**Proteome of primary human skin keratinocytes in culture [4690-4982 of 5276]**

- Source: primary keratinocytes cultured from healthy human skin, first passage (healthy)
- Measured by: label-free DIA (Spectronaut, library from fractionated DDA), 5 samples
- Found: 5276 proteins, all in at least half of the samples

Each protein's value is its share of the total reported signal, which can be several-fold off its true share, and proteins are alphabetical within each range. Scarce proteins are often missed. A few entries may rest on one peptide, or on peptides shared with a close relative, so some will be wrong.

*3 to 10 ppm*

| gene | accession | protein name |
| --- | --- | --- |
| ABCA12 | Q86UK0 | Glucosylceramide transporter ABCA12 |
| ACOT2 | A0A087X0W7 |  |
| ADGRG1 | Q9Y653 | Adhesion G-protein coupled receptor G1 |
| AGO1 | Q9UL18 | Protein argonaute-1 |
| AGPAT3 | Q9NRZ7 | 1-acyl-sn-glycerol-3-phosphate acyltransferase gamma |
| ALAS1 | P13196 | 5-aminolevulinate synthase, non-specific, mitochondrial |
| ALDH5A1 | P51649 | Succinate-semialdehyde dehydrogenase, mitochondrial |
| ALG11 | Q2TAA5 | GDP-Man:Man(3)GlcNAc(2)-PP-Dol alpha-1,2-mannosyltransferase |
| ALKBH5 | Q6P6C2 | RNA demethylase ALKBH5 |
| AP4S1 | Q9Y587 | AP-4 complex subunit sigma-1 |
| APOBEC3F | Q8IUX4 | DNA dC->dU-editing enzyme APOBEC-3F |
| ARB2A | Q8WUF8 | Cotranscriptional regulator ARB2A |
| AREG | P15514 | Amphiregulin |
| ARHGAP21 | Q5T5U3 | Rho GTPase-activating protein 21 |
| ARHGEF40 | Q8TER5 | Rho guanine nucleotide exchange factor 40 |
| ARID1B | Q8NFD5 | AT-rich interactive domain-containing protein 1B |
| ARRDC1 | Q8N5I2 | Arrestin domain-containing protein 1 |
| ATP13A3 | Q9H7F0 | Polyamine-transporting ATPase 13A3 |
| ATRX | P46100 | Transcriptional regulator ATRX |
| AVEN | Q9NQS1 | Cell death regulator Aven |
| BACH1 | O14867 | Transcription regulator protein BACH1 |
| BCAR3 | O75815 | Breast cancer anti-estrogen resistance protein 3 |
| BCL11B | Q9C0K0 | B-cell lymphoma/leukemia 11B |
| BRAT1 | Q6PJG6 | Integrator complex assembly factor BRAT1 |
| BRD3 | Q15059 | Bromodomain-containing protein 3 |
| C1orf198 | Q9H425 | Uncharacterized protein C1orf198 |
| C6orf89 | Q6UWU4 | Bombesin receptor-activated protein C6orf89 |
| CALCOCO1 | Q9P1Z2 | Calcium-binding and coiled-coil domain-containing protein 1 |
| CAMSAP3 | Q9P1Y5 | Calmodulin-regulated spectrin-associated protein 3 |
| CARD18 | G5EA35 | Caspase recruitment domain family member 18 |
| CASP6 | P55212 | Caspase-6 |
| CBS | P35520 | Cystathionine beta-synthase |
| CD40 | P25942 | Tumor necrosis factor receptor superfamily member 5 |
| CDK13 | Q14004 | Cyclin-dependent kinase 13 |
| CDK4 | P11802 | Cyclin-dependent kinase 4 |
| CDK8 | P49336 | Cyclin-dependent kinase 8 |
| CDKN2A | P42771 | Cyclin-dependent kinase inhibitor 2A |
| CENPH | Q9H3R5 | Centromere protein H |
| CHAF1A | Q13111 | Chromatin assembly factor 1 subunit A |
| CHID1 | Q9BWS9 | Chitinase domain-containing protein 1 |
| CIC | I3L2J0 | Protein capicua homolog |
| CKS1B | P61024 | Cyclin-dependent kinases regulatory subunit 1 |
| CLASRP | Q8N2M8 | CLK4-associating serine/arginine rich protein |
| CLEC3B | P05452 | Tetranectin |
| CMTR1 | Q8N1G2 | Cap-specific mRNA (nucleoside-2'-O-)-methyltransferase 1 |
| CNOT10 | Q9H9A5 | CCR4-NOT transcription complex subunit 10 |
| CNOT11 | Q9UKZ1 | CCR4-NOT transcription complex subunit 11 |
| CNPY4 | Q8N129 | Protein canopy homolog 4 |
| COBLL1 | Q53SF7 | Cordon-bleu protein-like 1 |
| COL18A1 | P39060 | Collagen alpha-1(XVIII) chain |
| COMMD5 | Q9GZQ3 | COMM domain-containing protein 5 |
| COMTD1 | Q86VU5 | Catechol O-methyltransferase domain-containing protein 1 |
| COX11 | Q9Y6N1 | Cytochrome c oxidase assembly protein COX11, mitochondrial |
| CRIM1 | Q9NZV1 | Cysteine-rich motor neuron 1 protein |
| CRLF3 | Q8IUI8 | Cytokine receptor-like factor 3 |
| CRYBG2 | E7ET48 | Crystallin beta-gamma domain containing 2 |
| CRYBG2 | E9PIR9 |  |
| CTBS | Q01459 | Di-N-acetylchitobiase |
| CTIF | O43310 | CBP80/20-dependent translation initiation factor |
| CWC22 | Q9HCG8 | Pre-mRNA-splicing factor CWC22 homolog |
| CYFIP2 | Q96F07 | Cytoplasmic FMR1-interacting protein 2 |
| CYP20A1 | Q6UW02 | Cytochrome P450 20A1 |
| DCTN5 | Q9BTE1 | Dynactin subunit 5 |
| DDAH2 | O95865 | Putative hydrolase DDAH2 |
| DHRS3 | O75911 | Short-chain dehydrogenase/reductase 3 |
| DHRS9 | Q9BPW9 | Dehydrogenase/reductase SDR family member 9 |
| DHX8 | Q14562 | ATP-dependent RNA helicase DHX8 |
| DICER1 | Q9UPY3 | Endoribonuclease Dicer |
| DNAJA4 | Q8WW22 | DnaJ homolog subfamily A member 4 |
| DNTTIP1 | Q9H147 | Deoxynucleotidyltransferase terminal-interacting protein 1 |
| DOCK1 | A0A096LNH6 | Dedicator of cytokinesis 1 |
| DVL2 | O14641 | Segment polarity protein dishevelled homolog DVL-2 |
| DYM | Q7RTS9 | Dymeclin |
| DYRK1A | Q13627 | Dual specificity tyrosine-phosphorylation-regulated kinase 1A |
| ECE1 | P42892 | Endothelin-converting enzyme 1 |
| EGLN1 | Q9GZT9 | Egl nine homolog 1 |
| EHBP1L1 | Q8N3D4 | EH domain-binding protein 1-like protein 1 |
| ELF1 | P32519 | ETS-related transcription factor Elf-1 |
| ELMO2 | Q96JJ3 | Engulfment and cell motility protein 2 |
| EPB41 | P11171 | Protein 4.1 |
| EPB41L5 | Q9HCM4 | Band 4.1-like protein 5 |
| ERCC2 | P18074 | General transcription and DNA repair factor IIH helicase subunit XPD |
| ERCC6L | Q2NKX8 | DNA excision repair protein ERCC-6-like |
| EYA3 | Q99504 | Protein phosphatase EYA3 |
| FADD | Q13158 | FAS-associated death domain protein |
| FDX2 | Q6P4F2 | Ferredoxin-2, mitochondrial |
| FHIP2A | Q5W0V3 | FHF complex subunit HOOK interacting protein 2A |
| FN3KRP | Q9HA64 | Ketosamine-3-kinase |
| FNBP4 | Q8N3X1 | Formin-binding protein 4 |
| FRMD6 | Q96NE9 | FERM domain-containing protein 6 |
| FSTL1 | Q12841 | Follistatin-related protein 1 |
| FTSJ1 | Q9UET6 | tRNA (cytidine(32)/guanosine(34)-2'-O)-methyltransferase |
| FZD6 | O60353 | Frizzled-6 |
| GALNT5 | Q7Z7M9 | Polypeptide N-acetylgalactosaminyltransferase 5 |
| GAS6 | Q14393 | Growth arrest-specific protein 6 |
| GNE | Q9Y223 | Bifunctional UDP-N-acetylglucosamine 2-epimerase/N-acetylmannosamine kinase |
| GNPTG | Q9UJJ9 | N-acetylglucosamine-1-phosphotransferase subunit gamma |
| GOLGA1 | Q92805 | Golgin subfamily A member 1 |
| GPD1L | Q8N335 | Glycerol-3-phosphate dehydrogenase 1-like protein |
| GPR180 | Q86V85 | Integral membrane protein GPR180 |
| GRAMD4 | Q6IC98 | GRAM domain-containing protein 4 |
| GRHL2 | Q6ISB3 | Grainyhead-like protein 2 homolog |
| GRK6 | P43250 | G protein-coupled receptor kinase 6 |
| GTF2H1 | P32780 | General transcription factor IIH subunit 1 |
| HDAC3 | O15379 | Histone deacetylase 3 |
| HEATR5B | Q9P2D3 | HEAT repeat-containing protein 5B |
| HELZ2 | Q9BYK8 | 3'-5' exoribonuclease HELZ2 |
| HERPUD1 | Q15011 | Homocysteine-responsive endoplasmic reticulum-resident ubiquitin-like domain member 1 protein |
| HMGN3 | Q15651 | High mobility group nucleosome-binding domain-containing protein 3 |
| INTS10 | Q9NVR2 | Integrator complex subunit 10 |
| IQGAP3 | Q86VI3 | Ras GTPase-activating-like protein IQGAP3 |
| IRAK1 | P51617 | Interleukin-1 receptor-associated kinase 1 |
| IRS2 | Q9Y4H2 | Insulin receptor substrate 2 |
| JAG1 | P78504 | Protein jagged-1 |
| JMJD6 | Q6NYC1 | Bifunctional arginine demethylase and lysyl-hydroxylase JMJD6 |
| KANK1 | Q14678 | KN motif and ankyrin repeat domain-containing protein 1 |
| KDM5C | P41229 | Lysine-specific demethylase 5C |
| KIAA1671 | Q9BY89 | Uncharacterized protein KIAA1671 |
| KIF21A | Q7Z4S6 | Kinesin-like protein KIF21A |
| KIF22 | Q14807 | Kinesin-like protein KIF22 |
| KIF2C | Q99661 | Kinesin-like protein KIF2C |
| KNTC1 | P50748 | Kinetochore-associated protein 1 |
| KRT12 | Q99456 | Keratin, type I cytoskeletal 12 |
| LACC1 | Q8IV20 | Purine nucleoside phosphorylase LACC1 |
| LEPROTL1 | O95214 | Leptin receptor overlapping transcript-like 1 |
| LPGAT1 | Q92604 | Acyl-CoA:lysophosphatidylglycerol acyltransferase 1 |
| LRRC7 | Q96NW7 | Leucine-rich repeat-containing protein 7 |
| LYN | P07948 | Tyrosine-protein kinase Lyn |
| LZTS1 | Q9Y250 | Leucine zipper putative tumor suppressor 1 |
| MAP4K5 | Q9Y4K4 | Mitogen-activated protein kinase kinase kinase kinase 5 |
| MBP | P02686 | Myelin basic protein |
| MED11 | Q9P086 | Mediator of RNA polymerase II transcription subunit 11 |
| MED15 | Q96RN5 | Mediator of RNA polymerase II transcription subunit 15 |
| MED22 | Q15528 | Mediator of RNA polymerase II transcription subunit 22 |
| MED29 | Q9NX70 | Mediator of RNA polymerase II transcription subunit 29 |
| MED31 | Q9Y3C7 | Mediator of RNA polymerase II transcription subunit 31 |
| MED4 | Q9NPJ6 | Mediator of RNA polymerase II transcription subunit 4 |
| METTL13 | Q8N6R0 | eEF1A lysine and N-terminal methyltransferase |
| MGAM | O43451 | Maltase-glucoamylase |
| MGME1 | Q9BQP7 | Mitochondrial genome maintenance exonuclease 1 |
| MICU1 | Q9BPX6 | Calcium uptake protein 1, mitochondrial |
| MIDEAS | A0A1C7CYX1 | Mitotic deacetylase associated SANT domain protein |
| MIER1 | Q8N108 | Mesoderm induction early response protein 1 |
| MINPP1 | Q9UNW1 | Multiple inositol polyphosphate phosphatase 1 |
| MIOS | Q9NXC5 | GATOR2 complex protein MIOS |
| MLKL | Q8NB16 | Mixed lineage kinase domain-like protein |
| MMAA | Q8IVH4 | Methylmalonic aciduria type A protein, mitochondrial |
| MND1 | Q9BWT6 | Meiotic nuclear division protein 1 homolog |
| MNT | Q99583 | Max-binding protein MNT |
| MON2 | Q7Z3U7 | Protein MON2 homolog |
| MSTO1 | Q9BUK6 | Protein misato homolog 1 |
| MTERF3 | Q96E29 | Transcription termination factor 3, mitochondrial |
| MTFR1L | Q9H019 | Mitochondrial fission regulator 1-like |
| MTIF2 | P46199 | Translation initiation factor IF-2, mitochondrial |
| MTPAP | Q9NVV4 | Poly(A) RNA polymerase, mitochondrial |
| NAA40 | Q86UY6 | N-alpha-acetyltransferase 40 |
| NADSYN1 | Q6IA69 | Glutamine-dependent NAD(+) synthetase |
| NBEAL2 | Q6ZNJ1 | Neurobeachin-like protein 2 |
| NCAPD3 | P42695 | Condensin-2 complex subunit D3 |
| NCBP2AS2 | Q69YL0 | Protein NCBP2AS2 |
| NCKIPSD | Q9NZQ3 | NCK-interacting protein with SH3 domain |
| NEXN | Q0ZGT2 | Nexilin |
| NFKBIB | Q15653 | NF-kappa-B inhibitor beta |
| NFX1 | Q12986 | Transcriptional repressor NF-X1 |
| NFXL1 | Q6ZNB6 | NF-X1-type zinc finger protein NFXL1 |
| NIP7 | Q9Y221 | 60S ribosome subunit biogenesis protein NIP7 homolog |
| NIPBL | Q6KC79 | Nipped-B-like protein |
| NOMO1 | Q15155 | BOS complex subunit NOMO1 |
| NPEPL1 | Q8NDH3 | Probable aminopeptidase NPEPL1 |
| NRBP2 | Q9NSY0 | Nuclear receptor-binding protein 2 |
| NSMCE4A | Q9NXX6 | Non-structural maintenance of chromosomes element 4 homolog A |
| NUP42 | O15504 | Nucleoporin NUP42 |
| OSBPL6 | Q9BZF3 | Oxysterol-binding protein-related protein 6 |
| PARS2 | Q7L3T8 | Probable proline--tRNA ligase, mitochondrial |
| PBK | Q96KB5 | Lymphokine-activated killer T-cell-originated protein kinase |
| PCBP4 | P57723 | Poly(rC)-binding protein 4 |
| PDK1 | Q15118 | [Pyruvate dehydrogenase (acetyl-transferring)] kinase isozyme 1, mitochondrial |
| PECR | Q9BY49 | Peroxisomal trans-2-enoyl-CoA reductase |
| PFKFB3 | Q16875 | 6-phosphofructo-2-kinase/fructose-2,6-bisphosphatase 3 |
| PHAX | Q9H814 | Phosphorylated adapter RNA export protein |
| PIEZO1 | Q92508 | Piezo-type mechanosensitive ion channel component 1 |
| PIP4K2A | P48426 | Phosphatidylinositol 5-phosphate 4-kinase type-2 alpha |
| PIP5K1A | Q99755 | Phosphatidylinositol 4-phosphate 5-kinase type-1 alpha |
| PITPNM1 | O00562 | Membrane-associated phosphatidylinositol transfer protein 1 |
| POLR1F | Q3B726 | DNA-directed RNA polymerase I subunit RPA43 |
| POLR2J | P52435 | DNA-directed RNA polymerase II subunit RPB11-a |
| POMK | Q9H5K3 | Protein O-mannose kinase |
| PPP1R11 | O60927 | E3 ubiquitin-protein ligase PPP1R11 |
| PPP1R21 | Q6ZMI0 | Protein phosphatase 1 regulatory subunit 21 |
| PPP6R2 | O75170 | Serine/threonine-protein phosphatase 6 regulatory subunit 2 |
| PPTC7 | Q8NI37 | Protein phosphatase PTC7 homolog |
| PRKCH | P24723 | Protein kinase C eta type |
| PRRC2B | Q5JSZ5 | Protein PRRC2B |
| PTGS1 | P23219 | Prostaglandin G/H synthase 1 |
| PTPN6 | P29350 | Tyrosine-protein phosphatase non-receptor type 6 |
| PUDP | Q08623 | Pseudouridine-5'-phosphatase |
| QSOX1 | O00391 | Sulfhydryl oxidase 1 |
| RAB23 | Q9ULC3 | Ras-related protein Rab-23 |
| RAB24 | Q969Q5 | Ras-related protein Rab-24 |
| RABEP2 | Q9H5N1 | Rab GTPase-binding effector protein 2 |
| RALBP1 | Q15311 | RalA-binding protein 1 |
| REL | Q04864 | Proto-oncogene c-Rel |
| RIF1 | Q5UIP0 | Telomere-associated protein RIF1 |
| RIOK1 | Q9BRS2 | Serine/threonine-protein kinase RIO1 |
| RMC1 | Q96DM3 | Regulator of MON1-CCZ1 complex |
| RNF5 | Q99942 | E3 ubiquitin-protein ligase RNF5 |
| RNGTT | O60942 | mRNA-capping enzyme |
| RPAP1 | Q9BWH6 | RNA polymerase II-associated protein 1 |
| RTF2 | Q9BY42 | Replication termination factor 2 |
| RUNX1 | Q01196 | Runt-related transcription factor 1 |
| RXRB | P28702 | Retinoic acid receptor RXR-beta |
| S100P | P25815 | Protein S100-P |
| SCAF11 | Q99590 | Protein SCAF11 |
| SDHD | O14521 | Succinate dehydrogenase [ubiquinone] cytochrome b small subunit, mitochondrial |
| SEMA3C | Q99985 | Semaphorin-3C |
| SERPINB7 | O75635 | Serpin B7 |
| SETD2 | Q9BYW2 | Histone-lysine N-methyltransferase SETD2 |
| SIPA1L1 | O43166 | Signal-induced proliferation-associated 1-like protein 1 |
| SLC1A4 | P43007 | Neutral amino acid transporter A |
| SLC25A17 | O43808 | Peroxisomal membrane protein PMP34 |
| SMG9 | Q9H0W8 | Nonsense-mediated mRNA decay factor SMG9 |
| SMIM12 | Q96EX1 | Small integral membrane protein 12 |
| SMURF2 | Q9HAU4 | E3 ubiquitin-protein ligase SMURF2 |
| SNIP1 | Q8TAD8 | Smad nuclear-interacting protein 1 |
| SPART | Q8N0X7 | Spartin |
| SPDL1 | Q96EA4 | Protein Spindly |
| SPRYD7 | Q5W111 | SPRY domain-containing protein 7 |
| SRCAP | Q6ZRS2 | Helicase SRCAP |
| SREK1IP1 | Q8N9Q2 | Protein SREK1IP1 |
| SRFBP1 | Q8NEF9 | Serum response factor-binding protein 1 |
| SRR | Q9GZT4 | Serine racemase |
| SRXN1 | Q9BYN0 | Sulfiredoxin-1 |
| STXBP5 | Q5T5C0 | Syntaxin-binding protein 5 |
| SUGP1 | Q8IWZ8 | SURP and G-patch domain-containing protein 1 |
| TAB2 | Q9NYJ8 | TGF-beta-activated kinase 1 and MAP3K7-binding protein 2 |
| TAF10 | Q12962 | Transcription initiation factor TFIID subunit 10 |
| TAF6 | P49848 | Transcription initiation factor TFIID subunit 6 |
| TAOK1 | Q7L7X3 | Serine/threonine-protein kinase TAO1 |
| TARBP2 | Q15633 | RISC-loading complex subunit TARBP2 |
| TBC1D22A | Q8WUA7 | TBC1 domain family member 22A |
| TBC1D2B | Q9UPU7 | TBC1 domain family member 2B |
| TBC1D4 | O60343 | TBC1 domain family member 4 |
| TCEAL4 | Q96EI5 | Transcription elongation factor A protein-like 4 |
| TENT4B | Q8NDF8 | Terminal nucleotidyltransferase 4B |
| TEP1 | Q99973 | Telomerase protein component 1 |
| TGFBI | Q15582 | Transforming growth factor-beta-induced protein ig-h3 |
| THBD | P07204 | Thrombomodulin |
| TIMM10B | Q9Y5J6 | Mitochondrial import inner membrane translocase subunit Tim10 B |
| TK2 | O00142 | Thymidine kinase 2, mitochondrial |
| TMEM120A | Q9BXJ8 | Transmembrane protein 120A |
| TOR4A | Q9NXH8 | Torsin-4A |
| TOX4 | O94842 | TOX high mobility group box family member 4 |
| TRAF2 | Q12933 | TNF receptor-associated factor 2 |
| TRAPPC5 | Q8IUR0 | Trafficking protein particle complex subunit 5 |
| TRAPPC6B | Q86SZ2 | Trafficking protein particle complex subunit 6B |
| TRIM56 | Q9BRZ2 | E3 ubiquitin-protein ligase TRIM56 |
| TRRAP | Q9Y4A5 | Transformation/transcription domain-associated protein |
| TRUB1 | Q8WWH5 | Pseudouridylate synthase TRUB1 |
| TSC22D2 | O75157 | TSC22 domain family protein 2 |
| TSEN34 | Q9BSV6 | tRNA-splicing endonuclease subunit Sen34 |
| TSPAN13 | O95857 | Tetraspanin-13 |
| TSR2 | Q969E8 | Pre-rRNA-processing protein TSR2 homolog |
| TSR3 | Q9UJK0 | 18S rRNA aminocarboxypropyltransferase |
| TTC27 | Q6P3X3 | Tetratricopeptide repeat protein 27 |
| TUBGCP6 | Q96RT7 | Gamma-tubulin complex component 6 |
| TUT1 | Q9H6E5 | Speckle targeted PIP5K1A-regulated poly(A) polymerase |
| TXNDC15 | Q96J42 | Thioredoxin domain-containing protein 15 |
| UNC93B1 | Q9H1C4 | Protein unc-93 homolog B1 |
| USP12 | O75317 | Ubiquitin carboxyl-terminal hydrolase 12 |
| USP16 | Q9Y5T5 | Ubiquitin carboxyl-terminal hydrolase 16 |
| USP3 | Q9Y6I4 | Ubiquitin carboxyl-terminal hydrolase 3 |
| USP4 | Q13107 | Ubiquitin carboxyl-terminal hydrolase 4 |
| USP47 | Q96K76 | Ubiquitin carboxyl-terminal hydrolase 47 |
| USP48 | Q86UV5 | Ubiquitin carboxyl-terminal hydrolase 48 |
| UTP25 | Q68CQ4 | U3 small nucleolar RNA-associated protein 25 homolog |
| UTRN | P46939 | Utrophin |
| VIPAS39 | Q9H9C1 | Spermatogenesis-defective protein 39 homolog |
| VLDLR | P98155 | Very low-density lipoprotein receptor |
| VPS13A | Q96RL7 | Intermembrane lipid transfer protein VPS13A |
| VPS13C | Q709C8 | Intermembrane lipid transfer protein VPS13C |
| VPS37A | Q8NEZ2 | Vacuolar protein sorting-associated protein 37A |
| VPS50 | Q96JG6 | Syndetin |
| VPS53 | Q5VIR6 | Vacuolar protein sorting-associated protein 53 homolog |
| WASH6P | Q9NQA3 | WAS protein family homolog 6 |
| WBP4 | O75554 | WW domain-binding protein 4 |
| WDFY3 | Q8IZQ1 | WD repeat and FYVE domain-containing protein 3 |
| WDHD1 | O75717 | WD repeat and HMG-box DNA-binding protein 1 |
| XPC | Q01831 | DNA repair protein complementing XP-C cells |
| YTHDF1 | Q9BYJ9 | YTH domain-containing family protein 1 |
| ZFAND1 | Q8TCF1 | AN1-type zinc finger protein 1 |
| ZFAND6 | Q6FIF0 | AN1-type zinc finger protein 6 |
| ZFP91 | Q96JP5 | E3 ubiquitin-protein ligase ZFP91 |
| ZMYM2 | Q9UBW7 | Zinc finger MYM-type protein 2 |